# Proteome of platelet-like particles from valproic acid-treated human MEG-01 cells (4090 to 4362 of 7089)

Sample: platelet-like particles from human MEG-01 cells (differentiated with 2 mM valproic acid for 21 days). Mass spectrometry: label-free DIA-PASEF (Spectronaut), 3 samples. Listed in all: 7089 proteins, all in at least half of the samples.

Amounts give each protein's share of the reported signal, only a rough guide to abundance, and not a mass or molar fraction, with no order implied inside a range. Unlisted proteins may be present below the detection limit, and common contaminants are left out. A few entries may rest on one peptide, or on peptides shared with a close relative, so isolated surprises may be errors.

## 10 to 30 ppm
AAMDC (Mth938 domain-containing protein); ACAA1 (3-ketoacyl-CoA thiolase, peroxisomal); ACAD11 (Acyl-CoA dehydrogenase family member 11); ADA (Adenosine deaminase); ADCK5 (Uncharacterized aarF domain-containing protein kinase 5); ADCY6 (Adenylate cyclase type 6); AGA (N(4)-(beta-N-acetylglucosaminyl)-L-asparaginase); AGBL2 (Cytosolic carboxypeptidase 2); AGO2 (Protein argonaute-2); AKAP17A (A-kinase anchor protein 17A); ALG9 (Alpha-1,2-mannosyltransferase ALG9); ALKBH7 (Alpha-ketoglutarate-dependent dioxygenase alkB homolog 7, mitochondrial); ANAPC5 (Anaphase-promoting complex subunit 5); ANKRD17 (Ankyrin repeat domain-containing protein 17); ANKZF1 (tRNA endonuclease ANKZF1); AP1S1 (AP-1 complex subunit sigma-1A); ARHGEF10 (Rho guanine nucleotide exchange factor 10); ARSA (Arylsulfatase A); ART4 (Ecto-ADP-ribosyltransferase 4); ASPHD2 (Aspartate beta-hydroxylase domain-containing protein 2); ASXL2 (Putative Polycomb group protein ASXL2); ATG16L1 (Autophagy-related protein 16-1); ATG4C (Cysteine protease ATG4C); ATL2 (Atlastin-2); BPGM (Bisphosphoglycerate mutase); BSDC1 (BSD domain-containing protein 1).
C15orf40 (UPF0235 protein C15orf40); C19orf12 (Protein C19orf12); C1GALT1C1 (C1GALT1-specific chaperone 1); C9 (Complement component C9); CAMK1D (Calcium/calmodulin-dependent protein kinase type 1D); CARS2 (Probable cysteine--tRNA ligase, mitochondrial); CASKIN2 (Caskin-2); CASP10 (Caspase-10); CBLL1 (E3 ubiquitin-protein ligase Hakai); CCDC127 (Coiled-coil domain-containing protein 127); CCDC43 (Coiled-coil domain-containing protein 43); CCDC86 (Coiled-coil domain-containing protein 86); CD274 (Programmed cell death 1 ligand 1); CD82 (CD82 antigen); CD84 (SLAM family member 5); CDH6 (Cadherin-6); CENPVL1/CENPVL3/CENPVL2 (Centromere protein V-like protein 1); CEP170 (Centrosomal protein of 170 kDa); CGAS (Cyclic GMP-AMP synthase); CHSY1 (Chondroitin sulfate synthase 1); CLN3 (Battenin); CLN6 (Ceroid-lipofuscinosis neuronal protein 6); CMTM5 (CKLF-like MARVEL transmembrane domain-containing protein 5); CNN3 (Calponin-3); CNNM4 (Metal transporter CNNM4); CNOT6L (CCR4-NOT transcription complex subunit 6-like).
COA1 (Cytochrome c oxidase assembly factor 1 homolog); COG5 (Conserved oligomeric Golgi complex subunit 5); COX7A2L (Cytochrome c oxidase subunit 7A2-like, mitochondrial); CPPED1 (Serine/threonine-protein phosphatase CPPED1); CRTAP (Cartilage-associated protein); CTDSPL (CTD small phosphatase-like protein); CTU1 (Cytoplasmic tRNA 2-thiolation protein 1); CUL4A (Cullin-4A); CYBRD1 (Plasma membrane ascorbate-dependent reductase CYBRD1); DBR1 (Lariat debranching enzyme); DCTD (Deoxycytidylate deaminase); DDA1 (DET1- and DDB1-associated protein 1); DDX54 (ATP-dependent RNA helicase DDX54); DHFR (Dihydrofolate reductase); DICER1 (Endoribonuclease Dicer); DIP2A (Disco-interacting protein 2 homolog A); DNAAF10 (Dynein axonemal assembly factor 10); DNAJC30 (DnaJ homolog subfamily C member 30, mitochondrial); DOCK10 (Dedicator of cytokinesis protein 10); DYRK1A (Dual specificity tyrosine-phosphorylation-regulated kinase 1A); EHBP1L1 (EH domain-binding protein 1-like protein 1); EHHADH (Peroxisomal bifunctional enzyme); EIF1AY (Eukaryotic translation initiation factor 1A, Y-chromosomal); ENY2 (Transcription and mRNA export factor ENY2); EOGT (EGF domain-specific O-linked N-acetylglucosamine transferase); EOLA1/EOLA2 (Protein EOLA1).
ERGIC2 (Endoplasmic reticulum-Golgi intermediate compartment protein 2); ERO1B (ERO1-like protein beta); FAM120B (Constitutive coactivator of peroxisome proliferator-activated receptor gamma); FASTKD3 (FAST kinase domain-containing protein 3, mitochondrial); FBRS (Probable fibrosin-1); FBXL20 (F-box/LRR-repeat protein 20); FBXO3 (F-box only protein 3); FBXO45 (F-box/SPRY domain-containing protein 1); FSD1L (FSD1-like protein); FTH1 (Ferritin heavy chain); FXYD5 (FXYD domain-containing ion transport regulator 5); FYTTD1 (UAP56-interacting factor); GALK2 (N-acetylgalactosamine kinase); GALNT4 (Polypeptide N-acetylgalactosaminyltransferase 4); GAMT (Guanidinoacetate N-methyltransferase); GEMIN6 (Gem-associated protein 6); GGCX (Vitamin K-dependent gamma-carboxylase); GLMN (Glomulin); GNL2 (Nucleolar GTP-binding protein 2); GOLGA2 (Golgin subfamily A member 2); GOLM1 (Golgi membrane protein 1); GPATCH2 (G patch domain-containing protein 2); GPN1 (GPN-loop GTPase 1); GRIPAP1 (GRIP1-associated protein 1); GTF2H4 (General transcription factor IIH subunit 4); HACD2 (Very-long-chain (3R)-3-hydroxyacyl-CoA dehydratase 2).
HDGFL3 (Hepatoma-derived growth factor-related protein 3); IKBKG (NF-kappa-B essential modulator); IL21R (Interleukin-21 receptor); INPP5B (Type II inositol 1,4,5-trisphosphate 5-phosphatase); IPO13 (Importin-13); IRGQ (Immunity-related GTPase family Q protein); ITGA3 (Integrin alpha-3); ITGB6 (Integrin beta-6); ITM2B (Integral membrane protein 2B); JPT1 (Jupiter microtubule associated homolog 1); KIN (DNA/RNA-binding protein KIN17); KLHDC4 (Kelch domain-containing protein 4); LAT2 (Linker for activation of T-cells family member 2); LEMD3 (Inner nuclear membrane protein Man1); LRRC8B (Volume-regulated anion channel subunit LRRC8B); LYRM1 (LYR motif-containing protein 1); MAN1A2 (Mannosyl-oligosaccharide 1,2-alpha-mannosidase IB); MAP7 (Ensconsin); MED23 (Mediator of RNA polymerase II transcription subunit 23); MED30 (Mediator of RNA polymerase II transcription subunit 30); METTL15 (12S rRNA N(4)-cytidine methyltransferase METTL15); METTL16 (RNA N(6)-adenosine-methyltransferase METTL16); MINDY3 (Ubiquitin carboxyl-terminal hydrolase MINDY-3); MKRN2 (E3 ubiquitin-protein ligase makorin-2); MLST8 (Target of rapamycin complex subunit LST8); MLYCD (Malonyl-CoA decarboxylase, mitochondrial).
MPV17 (Mitochondrial inner membrane protein Mpv17); MRI1 (Methylthioribose-1-phosphate isomerase); MRPL42 (Large ribosomal subunit protein mL42); MSH2 (DNA mismatch repair protein Msh2); MSRB2 (Methionine-R-sulfoxide reductase B2, mitochondrial); MST1 (Hepatocyte growth factor-like protein); MT-CO3 (Cytochrome c oxidase subunit 3); MT-ND5 (NADH-ubiquinone oxidoreductase chain 5); MTR (Methionine synthase); MTRES1 (Mitochondrial transcription rescue factor 1); MVK (Mevalonate kinase); MYBPC2 (Myosin-binding protein C, fast-type); MYL1 (Myosin light chain 1/3, skeletal muscle isoform); NARF (Nuclear prelamin A recognition factor); NCBP2 (Nuclear cap-binding protein subunit 2); NCOA5 (Nuclear receptor coactivator 5); NDUFA1 (NADH dehydrogenase [ubiquinone] 1 alpha subcomplex subunit 1); NECTIN1 (Nectin-1); NECTIN2 (Nectin-2); NEFH (Neurofilament heavy polypeptide); NEMF (Ribosome quality control complex subunit NEMF); NEMP1 (Nuclear envelope integral membrane protein 1); NIT1 (Deaminated glutathione amidase); NT5C2 (Cytosolic purine 5'-nucleotidase); NUP153 (Nuclear pore complex protein Nup153); NUP85 (Nuclear pore complex protein Nup85).
OAS1 (2'-5'-oligoadenylate synthase 1); ODR4 (Protein odr-4 homolog); OLAH (S-acyl fatty acid synthase thioesterase, medium chain); OSBPL11 (Oxysterol-binding protein-related protein 11); OVCA2 (Esterase OVCA2); OXNAD1 (Oxidoreductase NAD-binding domain-containing protein 1); P3H3 (Prolyl 3-hydroxylase 3); PAM (Peptidyl-glycine alpha-amidating monooxygenase); PATL1 (Protein PAT1 homolog 1); PBK (Lymphokine-activated killer T-cell-originated protein kinase); PCBD1 (Pterin-4-alpha-carbinolamine dehydratase); PCM1 (Pericentriolar material 1 protein); PCYOX1 (Prenylcysteine oxidase 1); PEX3 (Peroxisomal biogenesis factor 3); PHKG2 (Phosphorylase b kinase gamma catalytic chain, liver/testis isoform); PIKFYVE (1-phosphatidylinositol 3-phosphate 5-kinase); PINX1 (PIN2/TERF1-interacting telomerase inhibitor 1); PLA2G15 (Lysosomal phospholipase A and acyltransferase); PLBD2 (Putative phospholipase B-like 2); PLTP (Phospholipid transfer protein); POLDIP3 (Polymerase delta-interacting protein 3); POLR2M (DNA-directed RNA polymerase II subunit GRINL1A); POMK (Protein O-mannose kinase); POP7 (Ribonuclease P protein subunit p20); PPIG (Peptidyl-prolyl cis-trans isomerase G); PPIL3 (Peptidyl-prolyl cis-trans isomerase-like 3).
PPP4C (Serine/threonine-protein phosphatase 4 catalytic subunit); PRKCI (Protein kinase C iota type); PRPF38A (Pre-mRNA-splicing factor 38A); PRTFDC1 (Phosphoribosyltransferase domain-containing protein 1); PTGR1 (Prostaglandin reductase 1); PTGR2 (Prostaglandin reductase 2); PTMS (Parathymosin); PTPN2 (Tyrosine-protein phosphatase non-receptor type 2); PVR (Poliovirus receptor); PXN (Paxillin); QRICH1 (Transcriptional regulator QRICH1); RAB11FIP5 (Rab11 family-interacting protein 5); RAB33A (Ras-related protein Rab-33A); RAB38 (Ras-related protein Rab-38); RABGAP1 (Rab GTPase-activating protein 1); RABGEF1 (Rab5 GDP/GTP exchange factor); RANBP10 (Ran-binding protein 10); RASGRP2 (RAS guanyl-releasing protein 2); RASSF5 (Ras association domain-containing protein 5); RBM19 (Probable RNA-binding protein 19); REEP5 (Receptor expression-enhancing protein 5); REXO4 (RNA exonuclease 4); RFT1 (Man(5)GlcNAc(2)-PP-dolichol translocation protein RFT1); RING1 (E3 ubiquitin-protein ligase RING1); RNF212B (E3 ubiquitin-protein ligase RNF212B); RPS4Y2 (Small ribosomal subunit protein eS4, Y isoform 2).
RTN4IP1 (NAD(P)H oxidoreductase RTN4IP1, mitochondrial); RUNX1 (Runt-related transcription factor 1); RWDD1 (RWD domain-containing protein 1); S100A1 (Protein S100-A1); SART1 (U4/U6.U5 tri-snRNP-associated protein 1); SCAF8 (SR-related and CTD-associated factor 8); SCAMP1 (Secretory carrier-associated membrane protein 1); SDF2 (Stromal cell-derived factor 2); SETX (Probable helicase senataxin); SIGLEC6 (Sialic acid-binding Ig-like lectin 6); SLC38A1 (Sodium-coupled neutral amino acid symporter 1); SLC4A7 (Sodium bicarbonate cotransporter 3); SMARCB1 (SWI/SNF-related matrix-associated actin-dependent regulator of chromatin subfamily B member 1); SMC6 (Structural maintenance of chromosomes protein 6); SMYD3 (Histone-lysine N-methyltransferase SMYD3); SNAPIN (SNARE-associated protein Snapin); SNIP1 (Smad nuclear-interacting protein 1); SNX12 (Sorting nexin-12); SPRYD7 (SPRY domain-containing protein 7); SSBP2 (Single-stranded DNA-binding protein 2); STARD7 (StAR-related lipid transfer protein 7, mitochondrial); SVIP (Small VCP/p97-interacting protein); SYNE2 (Nesprin-2); TANC1 (Protein TANC1); TAPT1 (Transmembrane anterior posterior transformation protein 1 homolog); TATDN1 (Deoxyribonuclease TATDN1).
TBC1D2B (TBC1 domain family member 2B); TBC1D5 (TBC1 domain family member 5); TBCE (Tubulin-specific chaperone E); TECTA (Alpha-tectorin); TERF2 (Telomeric repeat-binding factor 2); TM2D3 (TM2 domain-containing protein 3); TMEM120A (Transmembrane protein 120A); TMEM167A (Protein kish-A); TMEM38B (Trimeric intracellular cation channel type B); TMEM41A (Transmembrane protein 41A); TMEM51 (Transmembrane protein 51); TMEM87A (Transmembrane protein 87A); TOLLIP (Toll-interacting protein); TOR1A (Torsin-1A); TOR1B (Torsin-1B); TRAF2 (TNF receptor-associated factor 2); TRAF6 (TNF receptor-associated factor 6); TRAPPC5 (Trafficking protein particle complex subunit 5); TRAPPC8 (Trafficking protein particle complex subunit 8); TRIO (Triple functional domain protein); TSEN34 (tRNA-splicing endonuclease subunit Sen34); TSPAN14 (Tetraspanin-14); TTC5 (Tetratricopeptide repeat protein 5); TXNDC9 (Thioredoxin domain-containing protein 9); UAP1L1 (UDP-N-acetylhexosamine pyrophosphorylase-like protein 1); UBAP2L (Ubiquitin-associated protein 2-like).
UBP1 (Upstream-binding protein 1); UQCC4 (Ubiquinol-cytochrome c reductase complex assembly factor 4); USP4 (Ubiquitin carboxyl-terminal hydrolase 4); USP48 (Ubiquitin carboxyl-terminal hydrolase 48); VARS2 (Valine--tRNA ligase, mitochondrial); VAV2 (Guanine nucleotide exchange factor VAV2); VPS26C (Vacuolar protein sorting-associated protein 26C); VPS35L (VPS35 endosomal protein-sorting factor-like); VPS8 (Vacuolar protein sorting-associated protein 8 homolog); VRK3 (Serine/threonine-protein kinase VRK3); WLS (Protein wntless homolog); YLPM1 (YLP motif-containing protein 1); ZC3H7B (Zinc finger CCCH domain-containing protein 7B).